## Timm21 – Mitochondrial import inner membrane translocase subunit Tim21, Mus musculus [Q8CCM6]

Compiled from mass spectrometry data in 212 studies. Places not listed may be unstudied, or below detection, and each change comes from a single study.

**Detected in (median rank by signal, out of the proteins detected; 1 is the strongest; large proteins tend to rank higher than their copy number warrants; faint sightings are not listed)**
• heart left ventricle: #1100 of 5000 (3 studies, 600 to 2000)
• brown adipose tissue: #1100 of 4500 (8 studies, middle half 960 to 1400)
• cardiomyocytes: #1400 of 5800 (2 studies, 650 to 2000)
• left ventricle: #1300 of 4900 (4 studies, 850 to 1900)
• right ventricle: #1300 of 4900 (3 studies, 900 to 1900)
• small intestine epithelium: #1500 of 4900 (1 study)
• cortex: #1800 of 6700 (1 study)
• kidney tubules: #1700 of 6100 (2 studies, 1600 to 1800)
• soleus muscle: #1600 of 5000 (3 studies, 970 to 1900)
• adipose tissue: #1800 of 6500 (1 study)
• C2C12 myotubes: #1400 of 3600 (1 study)
• hematopoietic progenitor cells: #1900 of 6600 (1 study)
• hepatocytes: #1900 of 6600 (3 studies, 1100 to 3000)
• ovary: #2000 of 6900 (2 studies, 1900 to 2100)
• heart infarct border zone: #1300 of 2900 (1 study)
• stomach: #2200 of 7700 (3 studies, 2100 to 4000)
• heart: #1600 of 3900 (23 studies, middle half 1100 to 1800)
• tibialis anterior muscle: #1300 of 2500 (2 studies, 1200 to 1300)
• left atrium: #1900 of 5300 (2 studies, 1000 to 2700)
• right atrium: #1900 of 5500 (2 studies, 1100 to 2700)
• gastrocnemius muscle: #1700 of 4100 (3 studies, 1200 to 2200)
• gonadal adipose tissue: #2200 of 6400 (1 study)
• hepatoma cells: #2700 of 8600 (1 study)
• sperm: #1800 of 3800 (2 studies, 1700 to 1900)
• primary hepatocytes: #2200 of 4900 (2 studies, 2000 to 2400)
• large intestine: #2700 of 7300 (1 study)
• subcutaneous white adipose tissue: #2700 of 7100 (2 studies, 2200 to 3200)
• quadriceps muscle: #2200 of 4700 (2 studies, 1700 to 2800)
• skeletal muscle: #2200 of 4200 (6 studies, 330 to 2900)
• subcutaneous adipose tissue: #3200 of 8700 (1 study)
• liver: #2600 of 5700 (43 studies, middle half 2200 to 3200)
• kidney: #2800 of 5900 (17 studies, middle half 2500 to 3200)
• NSC-34 cells: #2900 of 6300 (1 study)
• intestinal epithelial cells: #3300 of 7300 (1 study)
• visceral adipose tissue: #3600 of 8700 (1 study)
• testis: #3600 of 8400 (3 studies, 3200 to 6500)
• spinal cord stem cell cultures: #3400 of 7700 (1 study)
• thymus: #3500 of 8000 (1 study)
• podocytes: #3400 of 7400 (1 study)
• embryonic stem cells: #3000 of 5700 (3 studies, 2900 to 3100)
• brain endothelial cells: #3400 of 7200 (1 study)
• astrocytes: #3300 of 6800 (2 studies, 1900 to 4700)
• colon: #3800 of 8800 (3 studies, 2100 to 5600)
• cardiac outflow tract: #3300 of 6200 (1 study)
• aorta: #2700 of 4200 (2 studies, 2400 to 3100)
• gastric epithelial cells: #2800 of 4400 (1 study)
• thoracic aorta: #3900 of 7900 (1 study)
• small intestine: #3400 of 6000 (2 studies, 3000 to 3700)
• bone marrow: #3800 of 7600 (2 studies, 3700 to 4000)
• spinal cord neural stem cells: #3200 of 5400 (1 study)
• cortical cultures (Mus musculus with Human alphaherpesvirus 1): #2800 of 4100 (1 study)
• calvaria: #3000 of 4600 (1 study)
• liver-recruited macrophages: #3000 of 4600 (1 study)
• IMG microglial cells: #4000 of 7700 (2 studies, 3600 to 4400)
• CD4+ T cells: #4000 of 7500 (2 studies, 3500 to 4500)
• glomerulus: #3700 of 6300 (3 studies, 1400 to 4300)
• γδT17 cells: #3600 of 6100 (1 study)
• muscle stem cells: #3800 of 6900 (1 study)
• immortalized macrophages: #3300 of 4900 (1 study)
• Ba/F3 cells: #3300 of 4900 (1 study)
• N9 microglia: #3700 of 6300 (1 study)
• forebrain: #4100 of 7600 (1 study)
• glomeruli: #4700 of 9700 (1 study)
• anterior presomitic mesoderm: #4200 of 7500 (1 study)
• fibroblasts: #4300 of 7900 (1 study)
• activated splenocytes: #3400 of 5000 (1 study)
• BV-2 cells: #4400 of 8100 (1 study)
• spleen: #4400 of 8100 (4 studies, 3800 to 4900)
• MEF cells: #3500 of 5100 (1 study)
• somites: #4300 of 7500 (1 study)
• hypothalamus: #4000 of 6600 (2 studies, 4000 to 4100)
• CD8+ T cells: #4100 of 6900 (5 studies, 3200 to 5300)
• NIH-3T3 cells: #4100 of 6800 (1 study)
• Th17 cells: #3900 of 6000 (1 study)
• kidney glomerulus: #4700 of 8800 (1 study)
• pancreas: #4500 of 7900 (1 study)
• embryonic fibroblasts: #4700 of 8500 (4 studies, 4200 to 4900)
• spinal cord macrophages: #4700 of 8400 (1 study)
• Hepa 1-6 cells: #4600 of 7800 (1 study)
• cerebellum: #4300 of 7000 (2 studies, 3900 to 4800)
• ML-1 cells: #4400 of 7000 (1 study)
• posterior presomitic mesoderm: #4600 of 7400 (1 study)
• cortical astrocytes: #4300 of 6500 (1 study)
• pancreatic cancer cells: #4500 of 7100 (1 study)
• blood progenitor cells: #4900 of 8300 (1 study)
• immortalized bone marrow-derived macrophages: #4300 of 6300 (1 study)
• lung: #5000 of 8400 (5 studies, 3800 to 5800)
• brain: #5100 of 8900 (4 studies, 4100 to 6200)
• gonadal white adipocytes: #4800 of 7600 (1 study)
• microglia: #4800 of 7400 (3 studies, 4000 to 4900)
• intestine: #5000 of 7800 (2 studies, 4900 to 5200)
• C2C12 cells: #4800 of 7200 (1 study)
• activated B cells: #5000 of 7800 (2 studies, 4300 to 5700)
• lung fibroblasts: #4800 of 7100 (1 study)
• cerebral cortex: #5400 of 8600 (1 study)
• T cells: #5000 of 7400 (1 study)
• primary neurons: #5700 of 9200 (1 study)
• MIN6 cells: #5500 of 8300 (1 study)
• striatum: #5800 of 8800 (1 study)
• dorsal root ganglion: #5800 of 8800 (2 studies, 5400 to 6200)

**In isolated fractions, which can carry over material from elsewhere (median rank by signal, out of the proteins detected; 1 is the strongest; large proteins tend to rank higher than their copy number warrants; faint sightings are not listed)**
• heart, mitochondria: #300 of 2500 (2 studies, 190 to 410)
• brown adipose tissue, mitochondria: #780 of 4300 (1 study)
• brain microvessels, microvascular fragments: #2100 of 9100 (1 study)

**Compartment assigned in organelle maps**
• mitochondrion: primary neurons, liver

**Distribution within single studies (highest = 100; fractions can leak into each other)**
• right ventricle 100, left ventricle 94, left atrium 44, right atrium 41
• liver 100, kidney 98, brain 43
• heart 100, stomach 42, subcutaneous white adipose tissue 39, gonadal adipose tissue 38, down to spleen 17
• fractions of 4T1 cells: 2800 g pellet 100, blebbisomes 74, large extracellular vesicles 16, motile vesicles 13

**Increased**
• LPS + IL-4 stimulation vs naive — primary B cells from mouse lymph nodes, activated in culture — 5.2× (n=3)
• activated vs naive — primary B cells from mouse lymph nodes — 6× (n=3)
• LPS and IL-4 (24 h) vs naive — CD19+ B cells sorted from lymph nodes of adult C57BL/6 mice — 2.1× (n=3)
• anti-CD40 (40 h) vs naive — B cells purified from lymph nodes of adult C57BL/6 mice — 2.6× (n=3)
• anti-CD40 + IL-4 (40 h) vs naive — B cells purified from lymph nodes of adult C57BL/6 mice — 2.6× (n=3)
• anti-IgM (40 h) vs naive — B cells purified from lymph nodes of adult C57BL/6 mice — 4.1× (n=3)
• anti-IgM + anti-CD40 (40 h) vs naive — B cells purified from lymph nodes of adult C57BL/6 mice — 3.9× (n=3); this study has 2 more such comparisons
• voluntary wheel running vs sedentary, male mice at ZT16 — biceps femoris muscle of young mice — 1.5× (n=3)
• FOXO inhibitor vs none, both under mTOR inhibitor for 5 days — single pre-implantation mouse embryos — 1.8× (n=4)
• FOXO inhibitor vs none, both with L-carnitine under mTOR inhibitor for 5 days — single pre-implantation mouse embryos — 1.6× (n=5)
• 12 weeks high-fat diet vs chow diet, in wild type — brown adipose tissue of mice — 1.5× (n=4)
• CYLD-deficient vs wild-type, day 3 of reprogramming — mouse embryonic fibroblasts and early iPSC colonies during reprogramming with Yamanaka factors — 1.5× (n=3)
• CYLD-deficient vs wild-type, day 4 of reprogramming — mouse embryonic fibroblasts and early iPSC colonies during reprogramming with Yamanaka factors — 2.2× (n=3)
• day 3 vs day 0 of reprogramming, wild-type — mouse embryonic fibroblasts and early iPSC colonies during reprogramming with Yamanaka factors — 3.1× (n=3)
• day 3 vs day 0 of reprogramming, CYLD-deficient — mouse embryonic fibroblasts and early iPSC colonies during reprogramming with Yamanaka factors — 2.1× (n=3)
• 24 h of epiblast-like cell induction vs untreated — mouse embryonic stem cells (E14TG2a) differentiated towards epiblast-like cells — 3.6× (n=4)
• 48 h of epiblast-like cell induction vs untreated — mouse embryonic stem cells (E14TG2a) differentiated towards epiblast-like cells — 3.2× (n=4)
• 72 h of epiblast-like cell induction vs untreated — mouse embryonic stem cells (E14TG2a) differentiated towards epiblast-like cells — 4.9× (n=4)
• epiblast-like cells (48 h differentiation) vs naive embryonic stem cells, both wild type — epiblast-like cells differentiated for 48 h from mouse J1 embryonic stem cells vs naive mouse J1 embryonic stem cells cultured in 2i/LIF — 3.1× (n=3)
• COX10 knockout vs wild type — gastrocnemius muscle of adult male mice — 1.8× (n=3)
• 48 h vs 0 h — mouse embryonic stem cell-derived gastruloids — 1.8× (n=3)
• 72 h vs 0 h — mouse embryonic stem cell-derived gastruloids — quantified only in 72 h (n=3)
• 96 h vs 0 h — mouse embryonic stem cell-derived gastruloids — 1.8× (n=3)
• 120 h vs 0 h — mouse embryonic stem cell-derived gastruloids — 1.7× (n=3)
• 4 weeks vs 1 week of age — kidney of C57BL/6J mice — 1.6× (n=10)
• IMT vs vehicle, both on a chow diet — ultrapure mitochondria isolated from liver of adult male C57BL/6N mice on a chow diet — 1.6× (n=3)
• IMT vs vehicle, both on a high-fat diet — ultrapure mitochondria isolated from liver of adult male C57BL/6N mice on a high-fat diet — 1.6× (n=3)
• 4F mini-oocytes (day 21) vs in vivo fully grown oocytes — oocyte-like cells (mini-oocytes) induced in culture from mouse embryonic stem cells vs fully grown oocytes collected from ovaries of mice — 1.8× (n=3)
• 24 h 2D culture of primary hepatocytes vs whole liver — primary hepatocytes isolated from liver of adult male C57BL/6NTac mice and 2D-cultured vs liver of adult male C57BL/6NTac mice — quantified only in Cultured 24 h (n=8)
• Ube2h conditional knockout (Vav1-Cre) vs wild type — sorted blood reticulocytes of mice — 1.3× (n=3)
• cold (5 °C) vs thermoneutral (30 °C), 3 weeks — subcutaneous white adipose tissue of male C57BL/6J mice — 2.4× (n=5)

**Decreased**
• Myc knockout vs control — splenic follicular B cells from mice, sorted and activated in culture with anti-IgM and IL-4 for 24 h — 1.5× (n=3)
• obese vs lean mice, ultracentrifugation-isolated AdEVs — adipocyte-derived extracellular vesicles from epididymal white adipose tissue of male C57BL/6J mice, isolated by ultracentrifugation — 2.6× (n=4)
• FOXK1 overexpression vs empty vector, both activated with CD3/CD28 for 24 h — primary CD4+ T cells from mice transduced with a Foxk1 vector vs primary CD4+ T cells from mice transduced with an empty vector — 1.5× (n=4)
• Usp30 knockout vs wild type, IL-2 maintained — in vitro activated cytotoxic T lymphocytes from mouse, maintained in IL-2 — 27× (n=4)
• Usp30 knockout vs wild type, both restimulated with anti-CD3 for 4.5 h — in vitro activated cytotoxic T lymphocytes from mouse, maintained in IL-2 — 19× (n=4)
• Usp30 knockout vs wild type, both restimulated with anti-CD3 for 4.5 h plus cycloheximide — in vitro activated cytotoxic T lymphocytes from mouse, maintained in IL-2 — 22× (n=4)
• heterozygous Chchd10 mutant knock-in vs wild type — heart tissue of mice — 2.2× (n=4)
• advanced NASH (fibrotic) vs normal — liver of mice — 4.6× (n=8)
• hepatocyte-specific Atg7 knockout vs control — cytoplasmic fraction of livers from 3-month-old C57BL/6 mice — 2.2×
• hepatocyte Atg7 knockout with p62 S351A vs control — cytoplasmic fraction of livers from 3-month-old C57BL/6 mice — 2.3×
• osmotic stress (sucrose 450 mosm/L, 24 h) vs control medium, both Bpgm knockdown — mouse embryonic fibroblast (MEF) cells — 1.8× (n=5)
• Pkp2 conditional knockout vs control — right ventricle of mice — 1.7× (n=5)
• chronic hypoxia vs standard chow diet (normoxia) — right ventricle of adult mice — 1.6× (n=4)

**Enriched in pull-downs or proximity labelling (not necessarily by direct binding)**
• TUBA4A pull-down vs GFP alone — affinity pull-downs from cultured mouse cells — quantified only in TUBA4A bait (n=8)

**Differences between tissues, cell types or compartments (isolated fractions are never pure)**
• kidney vs brain — Mus musculus — 2.2× higher (n=2)
• kidney vs liver, ZT4 — Mus musculus nuclear extract — 1.7× lower (n=3)
• kidney vs liver, ZT7 — Mus musculus nuclear extract — 1.5× lower (n=3)
• left atrium vs left ventricle — heart tissue of mice — 2× lower (n=3)
• liver vs brain — Mus musculus — 2.3× higher (n=2)
• lung vs kidney — Mus musculus — quantified only in kidney (n=3)
• lung vs liver, ZT7 — Mus musculus nuclear extract — 3.2× lower (n=3)
• lung vs liver, ZT10 — Mus musculus nuclear extract — 4.6× lower (n=3)
• nucleus vs cytosol — mouse neural stem cells — 1.9× higher (n=4)
• right atrium vs right ventricle — heart tissue of mice — 2.2× lower (n=3)